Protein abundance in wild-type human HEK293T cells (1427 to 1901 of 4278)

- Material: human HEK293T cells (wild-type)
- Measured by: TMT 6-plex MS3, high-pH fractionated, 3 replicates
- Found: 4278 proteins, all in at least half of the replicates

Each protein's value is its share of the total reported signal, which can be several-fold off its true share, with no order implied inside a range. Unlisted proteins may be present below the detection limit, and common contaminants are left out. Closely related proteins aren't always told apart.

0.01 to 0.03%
symbol,description
AAAS,Aladin
ABCB7,"Iron-sulfur clusters transporter ABCB7, mitochondrial"
ABHD10,"Palmitoyl-protein thioesterase ABHD10, mitochondrial"
ACOT1,Acyl-coenzyme A thioesterase 1
ACOX1,Peroxisomal acyl-coenzyme A oxidase 1
ACSL4,Long-chain-fatty-acid--CoA ligase 4
ADD1,Alpha-adducin
AGL,Glycogen debranching enzyme
AHCTF1,Protein ELYS
AK3,"GTP:AMP phosphotransferase AK3, mitochondrial"
ALDH3A2,Aldehyde dehydrogenase family 3 member A2
ALDH5A1,"Succinate-semialdehyde dehydrogenase, mitochondrial"
ANKFY1,Rabankyrin-5
AP2A2,AP-2 complex subunit alpha-2
AP2M1,AP-2 complex subunit mu
APOOL,MICOS complex subunit MIC27
AQR,RNA helicase aquarius
ARF4,ADP-ribosylation factor 4
ARID1A,AT-rich interactive domain-containing protein 1A
ARMC1,Armadillo repeat-containing protein 1
ARMC6,Armadillo repeat-containing protein 6
ARMT1,Damage-control phosphatase ARMT1
ARPC1A,Actin-related protein 2/3 complex subunit 1A
ARPC2,Actin-related protein 2/3 complex subunit 2
ASCC3,Activating signal cointegrator 1 complex subunit 3
ASF1A,Histone chaperone ASF1A
ASH2L,Set1/Ash2 histone methyltransferase complex subunit ASH2
ATP1B1,Sodium/potassium-transporting ATPase subunit beta-1
ATP5ME,"ATP synthase F(0) complex subunit e, mitochondrial"
ATP5MG,"ATP synthase F(0) complex subunit g, mitochondrial"
ATP5MJ,"ATP synthase F(0) complex subunit j, mitochondrial"
ATP6V1B2,"V-type proton ATPase subunit B, brain isoform"
ATP6V1E1,V-type proton ATPase subunit E 1
ATP6V1H,V-type proton ATPase subunit H
ATPAF1,ATP synthase mitochondrial F1 complex assembly factor 1
AURKA,Aurora kinase A
AURKB,Aurora kinase B
BAG3,BAG family molecular chaperone regulator 3
BANF1,Barrier-to-autointegration factor
BCCIP,BRCA2 and CDKN1A-interacting protein
BIRC6,Dual E2 ubiquitin-conjugating enzyme/E3 ubiquitin-protein ligase BIRC6
BOLA2,BolA-like protein 2
BRD3,Bromodomain-containing protein 3
BRIX1,Ribosome biogenesis protein BRX1 homolog
BTAF1,TATA-binding protein-associated factor 172
C21orf33,"Glutamine amidotransferase-like class 1 domain-containing protein 3B, mitochondrial"
C9orf78,Splicing factor C9orf78
CAPN2,Calpain-2 catalytic subunit
CAPNS1,Calpain small subunit 1
CARM1,Histone-arginine methyltransferase CARM1
CCNB1,G2/mitotic-specific cyclin-B1
CD2BP2,CD2 antigen cytoplasmic tail-binding protein 2
CELF1,CUGBP Elav-like family member 1
CENPV,Centromere protein V
CETN2,Centrin-2
CFAP20,Cilia- and flagella-associated protein 20
CFDP1,Craniofacial development protein 1
CFL2,Cofilin-2
CHAF1A,Chromatin assembly factor 1 subunit A
CHMP1A,Charged multivesicular body protein 1a
CIP2A,Protein CIP2A
CLASP1,CLIP-associating protein 1
CLPP,"ATP-dependent Clp protease proteolytic subunit, mitochondrial"
CLPTM1,Putative lipid scramblase CLPTM1
CLTA,Clathrin light chain A
CMPK1,UMP-CMP kinase
CMSS1,Protein CMSS1
CNDP2,Cytosolic non-specific dipeptidase
CNOT2,CCR4-NOT transcription complex subunit 2
CNOT3,CCR4-NOT transcription complex subunit 3
CNOT9,CCR4-NOT transcription complex subunit 9
CNPY2,Protein canopy homolog 2
COLGALT1,Procollagen galactosyltransferase 1
COPS8,COP9 signalosome complex subunit 8
CORO1B,Coronin-1B
CORO7,Coronin-7
CPD,Carboxypeptidase D
CREBBP,CREB-binding protein
CSNK2A2,Casein kinase II subunit alpha'
CSNK2B,Casein kinase II subunit beta
CSRP2,Cysteine and glycine-rich protein 2
CUL2,Cullin-2
CWC22,Pre-mRNA-splicing factor CWC22 homolog
CXADR,Coxsackievirus and adenovirus receptor
CYC1,"Cytochrome c1, heme protein, mitochondrial"
DCPS,m7GpppX diphosphatase
DCXR,L-xylulose reductase
DDX41,Probable ATP-dependent RNA helicase DDX41
DECR1,"2,4-dienoyl-CoA reductase [(3E)-enoyl-CoA-producing], mitochondrial"
DFFA,DNA fragmentation factor subunit alpha
DHCR24,Delta(24)-sterol reductase
DHX57,Putative ATP-dependent RNA helicase DHX57
DIABLO,Diablo IAP-binding mitochondrial protein
DLGAP5,Disks large-associated protein 5
DNAJC9,DnaJ homolog subfamily C member 9
DNTTIP2,Deoxynucleotidyltransferase terminal-interacting protein 2
DOCK7,Dedicator of cytokinesis protein 7
DSG2,Desmoglein-2
DTYMK,Thymidylate kinase
DYNC1I2,Cytoplasmic dynein 1 intermediate chain 2
DYNC1LI2,Cytoplasmic dynein 1 light intermediate chain 2
ECI1,"Enoyl-CoA delta isomerase 1, mitochondrial"
ECI2,Enoyl-CoA delta isomerase 2
EEF1E1,Eukaryotic translation elongation factor 1 epsilon-1
EHD1,EH domain-containing protein 1
EHD4,EH domain-containing protein 4
EIF3K,Eukaryotic translation initiation factor 3 subunit K
ELP1,Elongator complex protein 1
ENY2,Transcription and mRNA export factor ENY2
EPB41L3,Band 4.1-like protein 3
ERAL1,"GTPase Era, mitochondrial"
EXOC7,Exocyst complex component 7
EXOSC3,Exosome complex component RRP40
EXOSC8,Exosome complex component RRP43
EXOSC9,Exosome complex component RRP45
FAF2,FAS-associated factor 2
FAM114A2,Protein FAM114A2
FAM120A,Constitutive coactivator of PPAR-gamma-like protein 1
FAM136A,Protein FAM136A
FAM162A,Protein FAM162A
FAM3C,Protein FAM3C
FAM50A,Protein FAM50A
FANCD2,Fanconi anemia group D2 protein
FASTKD5,"FAST kinase domain-containing protein 5, mitochondrial"
FIS1,Mitochondrial fission 1 protein
FKBP7,Peptidyl-prolyl cis-trans isomerase FKBP7
FTO,Alpha-ketoglutarate-dependent dioxygenase FTO
FXR2,RNA-binding protein FXR2
GABARAP,Gamma-aminobutyric acid receptor-associated protein
GAK,Cyclin-G-associated kinase
GATAD2B,Transcriptional repressor p66-beta
GCLM,Glutamate--cysteine ligase regulatory subunit
GET4,Golgi to ER traffic protein 4 homolog
GGH,Gamma-glutamyl hydrolase
GIPC1,PDZ domain-containing protein GIPC1
GLUL,Glutamine synthetase
GMPR2,GMP reductase 2
GNL1,Guanine nucleotide-binding protein-like 1
GNPDA1,Glucosamine-6-phosphate deaminase 1
GOLGA3,Golgin subfamily A member 3
GOPC,Golgi-associated PDZ and coiled-coil motif-containing protein
GPHN,Gephyrin
GPKOW,G-patch domain and KOW motifs-containing protein
GPS1,COP9 signalosome complex subunit 1
GRB2,Growth factor receptor-bound protein 2
GRHPR,Glyoxylate reductase/hydroxypyruvate reductase
GRSF1,G-rich sequence factor 1
GSTK1,Glutathione S-transferase kappa 1
GTF2F2,General transcription factor IIF subunit 2
GTF3C1,General transcription factor 3C polypeptide 1
GTSF1,Gametocyte-specific factor 1
H2AC21,Histone H2A type 2-B
HACL1,2-hydroxyacyl-CoA lyase 1
HAT1,Histone acetyltransferase type B catalytic subunit
HEXB,Beta-hexosaminidase subunit beta
HGS,Hepatocyte growth factor-regulated tyrosine kinase substrate
HMGN2,Non-histone chromosomal protein HMG-17
HMOX2,Heme oxygenase 2
HS1BP3,HCLS1-binding protein 3
HSPA14,Heat shock 70 kDa protein 14
IMPA1,Inositol monophosphatase 1
IMPDH1,Inosine-5'-monophosphate dehydrogenase 1
INTS12,Integrator complex subunit 12
INTS14,Integrator complex subunit 14
INTS3,Integrator complex subunit 3
IRF2BP2,Interferon regulatory factor 2-binding protein 2
ISG20L2,Interferon-stimulated 20 kDa exonuclease-like 2
IST1,IST1 homolog
IVD,"Isovaleryl-CoA dehydrogenase, mitochondrial"
KCTD12,BTB/POZ domain-containing protein KCTD12
KIF23,Kinesin-like protein KIF23
KIF2A,Kinesin-like protein KIF2A
KIF2C,Kinesin-like protein KIF2C
KIF4A,Chromosome-associated kinesin KIF4A
KRI1,Protein KRI1 homolog
LARP4,La-related protein 4
LARS2,"Leucine--tRNA ligase, mitochondrial"
LIMS1,LIM and senescent cell antigen-like-containing domain protein 1
LIN7C,Protein lin-7 homolog C
LMAN1,Protein ERGIC-53
LMAN2,Vesicular integral-membrane protein VIP36
LPCAT1,Lysophosphatidylcholine acyltransferase 1
LRBA,Lipopolysaccharide-responsive and beige-like anchor protein
LRRFIP1,Leucine-rich repeat flightless-interacting protein 1
LSM12,Protein LSM12
LSM14B,Protein LSM14 homolog B
LSM4,U6 snRNA-associated Sm-like protein LSm4
LSM6,U6 snRNA-associated Sm-like protein LSm6
LYPLA1,Acyl-protein thioesterase 1
MACF1,"Microtubule-actin cross-linking factor 1, isoforms 1/2/3/4/5"
MACROH2A2,Core histone macro-H2A.2
MAD2L1,Mitotic spindle assembly checkpoint protein MAD2A
MAGT1,Dolichyl-diphosphooligosaccharide--protein glycosyltransferase subunit MAGT1
MAP1B,Microtubule-associated protein 1B
MAP1S,Microtubule-associated protein 1S
MAP7D3,MAP7 domain-containing protein 3
MAPK3,Mitogen-activated protein kinase 3
MAZ,Myc-associated zinc finger protein
MCAT,"Malonyl-CoA-acyl carrier protein transacylase, mitochondrial"
MED1,Mediator of RNA polymerase II transcription subunit 1
MEPCE,7SK snRNA methylphosphate capping enzyme
MIX23,Protein MIX23
MLEC,Malectin
MMUT,"Methylmalonyl-CoA mutase, mitochondrial"
MORF4L1,Mortality factor 4-like protein 1
MPHOSPH10,U3 small nucleolar ribonucleoprotein protein MPP10
MPST,3-mercaptopyruvate sulfurtransferase
MRE11,Double-strand break repair protein MRE11
MRI1,Methylthioribose-1-phosphate isomerase
MRPL11,Large ribosomal subunit protein uL11m
MRPL28,Large ribosomal subunit protein bL28m
MRPL30,Large ribosomal subunit protein uL30m
MRPL46,Large ribosomal subunit protein mL46
MRPL48,Large ribosomal subunit protein mL48
MRPL9,Large ribosomal subunit protein bL9m
MRPS2,Small ribosomal subunit protein uS2m
MRPS5,Small ribosomal subunit protein uS5m
MTIF2,"Translation initiation factor IF-2, mitochondrial"
MTPN,Myotrophin
MYDGF,Myeloid-derived growth factor
MYO1B,Unconventional myosin-Ib
MYO6,Unconventional myosin-VI
NAA25,"N-alpha-acetyltransferase 25, NatB auxiliary subunit"
NACA2,Nascent polypeptide-associated complex subunit alpha-2
NAPA,Alpha-soluble NSF attachment protein
NBN,Nibrin
NDUFA7,NADH dehydrogenase [ubiquinone] 1 alpha subcomplex subunit 7
NDUFA9,"NADH dehydrogenase [ubiquinone] 1 alpha subcomplex subunit 9, mitochondrial"
NDUFAB1,"Acyl carrier protein, mitochondrial"
NDUFAF2,NADH dehydrogenase [ubiquinone] 1 alpha subcomplex assembly factor 2
NDUFV2,"NADH dehydrogenase [ubiquinone] flavoprotein 2, mitochondrial"
NECAP1,Adaptin ear-binding coat-associated protein 1
NECAP2,Adaptin ear-binding coat-associated protein 2
NEMF,Ribosome quality control complex subunit NEMF
NHLRC2,NHL repeat-containing protein 2
NOC4L,Nucleolar complex protein 4 homolog
NOL6,Nucleolar protein 6
NOL7,U3 small nucleolar RNA-associated protein NOL7
NOP16,Nucleolar protein 16
NSFL1C,NSFL1 cofactor p47
NUDT11,Diphosphoinositol polyphosphate phosphohydrolase 3-beta
NUP37,Nucleoporin Nup37
NUP54,Nucleoporin p54
NUP62,Nuclear pore glycoprotein p62
NUP88,Nuclear pore complex protein Nup88
NUSAP1,Nucleolar and spindle-associated protein 1
OGDH,2-oxoglutarate dehydrogenase complex component E1
OXA1L,Mitochondrial inner membrane protein OXA1L
OXSR1,Serine/threonine-protein kinase OSR1
PAFAH1B2,Platelet-activating factor acetylhydrolase IB subunit alpha2
PAFAH1B3,Platelet-activating factor acetylhydrolase IB subunit alpha1
PAK1,Serine/threonine-protein kinase PAK 1
PALS2,Protein PALS2
PAPOLA,Poly(A) polymerase alpha
PARN,Poly(A)-specific ribonuclease PARN
PDLIM1,PDZ and LIM domain protein 1
PDLIM7,PDZ and LIM domain protein 7
PELP1,"Proline-, glutamic acid- and leucine-rich protein 1"
PEX19,Peroxisomal biogenesis factor 19
PGAM5,"Serine/threonine-protein phosphatase PGAM5, mitochondrial"
PGRMC1,Membrane-associated progesterone receptor component 1
PHF5A,PHD finger-like domain-containing protein 5A
PHF8,Histone lysine demethylase PHF8
PICALM,Phosphatidylinositol-binding clathrin assembly protein
PITPNA,Phosphatidylinositol transfer protein alpha isoform
PLK1,Serine/threonine-protein kinase PLK1
PLOD2,"Procollagen-lysine,2-oxoglutarate 5-dioxygenase 2"
PLRG1,Pleiotropic regulator 1
PNO1,RNA-binding protein PNO1
POLA2,DNA polymerase alpha subunit B
POLD1,DNA polymerase delta catalytic subunit
POLD3,DNA polymerase delta subunit 3
POLR1B,DNA-directed RNA polymerase I subunit RPA2
POLR3A,DNA-directed RNA polymerase III subunit RPC1
POM121C,Nuclear envelope pore membrane protein POM 121C
POR,NADPH--cytochrome P450 reductase
PPHLN1,Periphilin-1
PPIL4,Peptidyl-prolyl cis-trans isomerase-like 4
PPP1R12A,Protein phosphatase 1 regulatory subunit 12A
PPP1R7,Protein phosphatase 1 regulatory subunit 7
PPP1R8,Nuclear inhibitor of protein phosphatase 1
PPP2CB,Serine/threonine-protein phosphatase 2A catalytic subunit beta isoform
PPP6C,Serine/threonine-protein phosphatase 6 catalytic subunit
PRIM1,DNA primase small subunit
PRIM2,DNA primase large subunit
PRKAA2,5'-AMP-activated protein kinase catalytic subunit alpha-2
PRP4K,Serine/threonine-protein kinase PRP4 homolog
PRPS2,Ribose-phosphate pyrophosphokinase 2
PSMA7,Proteasome subunit alpha type-7
PSMB2,Proteasome subunit beta type-2
PSMB7,Proteasome subunit beta type-7
PSMD9,26S proteasome non-ATPase regulatory subunit 9
PSMF1,Proteasome inhibitor PI31 subunit
PTMA,Prothymosin alpha
PTPN1,Tyrosine-protein phosphatase non-receptor type 1
PTRH2,"Peptidyl-tRNA hydrolase 2, mitochondrial"
PUM3,Pumilio homolog 3
PYCR1,"Pyrroline-5-carboxylate reductase 1, mitochondrial"
RAB11FIP1,Rab11 family-interacting protein 1
RAB21,Ras-related protein Rab-21
RAB3A,Ras-related protein Rab-3A
RAD21,Double-strand-break repair protein rad21 homolog
RAVER1,Ribonucleoprotein PTB-binding 1
RBM22,Pre-mRNA-splicing factor RBM22
RBM27,RNA-binding protein 27
RBM3,RNA-binding protein 3
RBM34,RNA-binding protein 34
RBMS1,"RNA-binding motif, single-stranded-interacting protein 1"
RCL1,RNA 3'-terminal phosphate cyclase-like protein
RCN2,Reticulocalbin-2
RDH11,Retinol dehydrogenase 11
REEP5,Receptor expression-enhancing protein 5
RFC2,Replication factor C subunit 2
RFC3,Replication factor C subunit 3
RFC5,Replication factor C subunit 5
RFK,Riboflavin kinase
RHOT2,Mitochondrial Rho GTPase 2
RNASEH2B,Ribonuclease H2 subunit B
ROCK1,Rho-associated protein kinase 1
RPA3,Replication protein A 14 kDa subunit
RPL22,Large ribosomal subunit protein eL22
RPL22L1,Ribosomal protein eL22-like
RPL37,Large ribosomal subunit protein eL37
RPRD1A,Regulation of nuclear pre-mRNA domain-containing protein 1A
RPRD2,Regulation of nuclear pre-mRNA domain-containing protein 2
RRP15,RRP15-like protein
RTF1,RNA polymerase-associated protein RTF1 homolog
RTN3,Reticulon-3
RTN4,Reticulon-4
RUFY1,RUN and FYVE domain-containing protein 1
S100A13,Protein S100-A13
SAMM50,Sorting and assembly machinery component 50 homolog
SBNO1,Protein strawberry notch homolog 1
SCAMP3,Secretory carrier-associated membrane protein 3
SCARB1,Scavenger receptor class B member 1
SCD,Stearoyl-CoA desaturase
SCFD1,Sec1 family domain-containing protein 1
SEC13,Protein SEC13 homolog
SEC16A,Protein transport protein Sec16A
SEC22B,Vesicle-trafficking protein SEC22b
SEC24C,Protein transport protein Sec24C
SEC61B,Protein transport protein Sec61 subunit beta
SEC62,Translocation protein SEC62
SETD3,Actin-histidine N-methyltransferase
SF3B6,Splicing factor 3B subunit 6
SFSWAP,"Splicing factor, suppressor of white-apricot homolog"
SKIC3,Superkiller complex protein 3
SKP1,S-phase kinase-associated protein 1
SLC1A5,Neutral amino acid transporter B(0)
SLIRP,"SRA stem-loop-interacting RNA-binding protein, mitochondrial"
SMARCA4,SWI/SNF-related matrix-associated actin-dependent regulator of chromatin subfamily A member 4
SMARCD1,SWI/SNF-related matrix-associated actin-dependent regulator of chromatin subfamily D member 1
SNAP29,Synaptosomal-associated protein 29
SNRPC,U1 small nuclear ribonucleoprotein C
SNRPD1,Small nuclear ribonucleoprotein Sm D1
SNX27,Sorting nexin-27
SNX6,Sorting nexin-6
SOD2,"Superoxide dismutase [Mn], mitochondrial"
SORD,Sorbitol dehydrogenase
SP1,Transcription factor Sp1
SPECC1L,Cytospin-A
SRBD1,S1 RNA-binding domain-containing protein 1
SRFBP1,Serum response factor-binding protein 1
SRM,Spermidine synthase
SRPRA,Signal recognition particle receptor subunit alpha
SRSF5,Serine/arginine-rich splicing factor 5
SRSF7,Serine/arginine-rich splicing factor 7
STAU2,Double-stranded RNA-binding protein Staufen homolog 2
STEEP1,STING ER exit protein
STUB1,E3 ubiquitin-protein ligase CHIP
SUGP2,SURP and G-patch domain-containing protein 2
SUMO2,Small ubiquitin-related modifier 2
SUPT5H,Transcription elongation factor SPT5
SUPV3L1,"ATP-dependent RNA helicase SUPV3L1, mitochondrial"
TBL2,Transducin beta-like protein 2
TBL3,Transducin beta-like protein 3
TCAF1,TRPM8 channel-associated factor 1
TCEAL4,Transcription elongation factor A protein-like 4
TFIP11,Tuftelin-interacting protein 11
THOC1,THO complex subunit 1
THOC3,THO complex subunit 3
THOP1,Thimet oligopeptidase
THUMPD1,THUMP domain-containing protein 1
TIA1,Cytotoxic granule associated RNA binding protein TIA1
TIAL1,Nucleolysin TIAR
TIMM13,Mitochondrial import inner membrane translocase subunit Tim13
TIMM23,Mitochondrial import inner membrane translocase subunit Tim23
TIPRL,TIP41-like protein
TJP2,Tight junction protein 2
TK1,"Thymidine kinase, cytosolic"
TMEM214,Transmembrane protein 214
TMEM263,Transmembrane protein 263
TMEM43,Transmembrane protein 43
TMOD3,Tropomodulin-3
TMTC3,Protein O-mannosyl-transferase TMTC3
TNKS1BP1,182 kDa tankyrase-1-binding protein
TRA2B,Transformer-2 protein homolog beta
TRIM33,E3 ubiquitin-protein ligase TRIM33
TRRAP,Transformation/transcription domain-associated protein
TUBB6,Tubulin beta-6 chain
TUBGCP2,Gamma-tubulin complex component 2
TXNL1,Thioredoxin-like protein 1
U2AF1,Splicing factor U2AF 35 kDa subunit
UBE2D3,Ubiquitin-conjugating enzyme E2 D3
UBE2E1,Ubiquitin-conjugating enzyme E2 E1
UBE2E3,Ubiquitin-conjugating enzyme E2 E3
UBE2S,Ubiquitin-conjugating enzyme E2 S
UBE2V1,Ubiquitin-conjugating enzyme E2 variant 1
UFD1,Ubiquitin recognition factor in ER-associated degradation protein 1
UFL1,E3 UFM1-protein ligase 1
UGDH,UDP-glucose 6-dehydrogenase
UQCRB,Cytochrome b-c1 complex subunit 7
UQCRQ,Cytochrome b-c1 complex subunit 8
URB2,Unhealthy ribosome biogenesis protein 2 homolog
USP24,Ubiquitin carboxyl-terminal hydrolase 24
USP48,Ubiquitin carboxyl-terminal hydrolase 48
VPS26A,Vacuolar protein sorting-associated protein 26A
VPS29,Vacuolar protein sorting-associated protein 29
VPS33A,Vacuolar protein sorting-associated protein 33A
VPS45,Vacuolar protein sorting-associated protein 45
WAPL,Wings apart-like protein homolog
WDR44,WD repeat-containing protein 44
WDR75,WD repeat-containing protein 75
WIZ,Protein Wiz
XPNPEP1,Xaa-Pro aminopeptidase 1
YKT6,Synaptobrevin homolog YKT6
YTHDF3,YTH domain-containing family protein 3
ZC2HC1A,Zinc finger C2HC domain-containing protein 1A
ZC3H4,Zinc finger CCCH domain-containing protein 4
ZC3H7A,Zinc finger CCCH domain-containing protein 7A
ZMAT2,Zinc finger matrin-type protein 2
ZMYM4,Zinc finger MYM-type protein 4
ZNF629,Zinc finger protein 629
ZNF703,Zinc finger protein 703

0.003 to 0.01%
symbol,description
ACAT2,"Acetyl-CoA acetyltransferase, cytosolic"
AUP1,Lipid droplet-regulating VLDL assembly factor AUP1
CDKN2A,Cyclin-dependent kinase inhibitor 2A
CIRBP,Cold-inducible RNA-binding protein
CISD2,CDGSH iron-sulfur domain-containing protein 2
DENR,Density-regulated protein
DHTKD1,2-oxoadipate dehydrogenase complex component E1
DNAJC19,Mitochondrial import inner membrane translocase subunit TIM14
EIF6,Eukaryotic translation initiation factor 6
ELP2,Elongator complex protein 2
KLC1,Kinesin light chain 1
LSM2,U6 snRNA-associated Sm-like protein LSm2
MAGED1,Melanoma-associated antigen D1
MCRIP1,Mapk-regulated corepressor-interacting protein 1
MGME1,Mitochondrial genome maintenance exonuclease 1
MRM3,"rRNA methyltransferase 3, mitochondrial"
MRPL19,Large ribosomal subunit protein bL19m
MRPL23,Large ribosomal subunit protein uL23m
MRPS35,Small ribosomal subunit protein mS35
MYG1,MYG1 exonuclease
OGFOD1,Prolyl 3-hydroxylase OGFOD1
PABPN1,Polyadenylate-binding protein 2
PCBP3,Poly(rC)-binding protein 3
PIAS1,E3 SUMO-protein ligase PIAS1
PIK3C3,Phosphatidylinositol 3-kinase catalytic subunit type 3
PKN2,Serine/threonine-protein kinase N2
PSMB4,Proteasome subunit beta type-4
PUS1,Pseudouridylate synthase 1 homolog
PYCR3,Pyrroline-5-carboxylate reductase 3
RAB3GAP2,Rab3 GTPase-activating protein non-catalytic subunit
RANBP3,Ran-binding protein 3
RPRD1B,Regulation of nuclear pre-mRNA domain-containing protein 1B
SAAL1,Protein SAAL1
SLC12A2,Solute carrier family 12 member 2
SRCAP,Helicase SRCAP
TAF9B,Transcription initiation factor TFIID subunit 9B
TES,Testin
TUBB2B,Tubulin beta-2B chain
WDR18,WD repeat-containing protein 18
WDR48,WD repeat-containing protein 48
ZNF207,BUB3-interacting and GLEBS motif-containing protein ZNF207